# Sus scrofa SUGCT – Succinyl-CoA:glutarate-CoA transferase

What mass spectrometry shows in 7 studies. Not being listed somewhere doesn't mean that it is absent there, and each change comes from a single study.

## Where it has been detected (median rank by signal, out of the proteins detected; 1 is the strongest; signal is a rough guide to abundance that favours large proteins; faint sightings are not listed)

- kidney: no. 420 of 3300 (1 study)
- liver: no. 2100 of 5600 (1 study)
- duodenum: no. 1700 of 3500 (1 study)
- ileum: no. 1900 of 3300 (1 study)
- jejunum: no. 2000 of 3500 (1 study)
- stomach pylorus: no. 1900 of 3000 (1 study)
- pancreas: no. 3900 of 6500 (2 studies, 3100 to 4700)
- lung: no. 4200 of 6100 (1 study)

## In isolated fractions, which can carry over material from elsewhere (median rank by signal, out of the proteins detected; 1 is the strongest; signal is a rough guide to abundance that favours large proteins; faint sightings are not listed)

- kidney, cytosol: no. 430 of 1600 (1 study)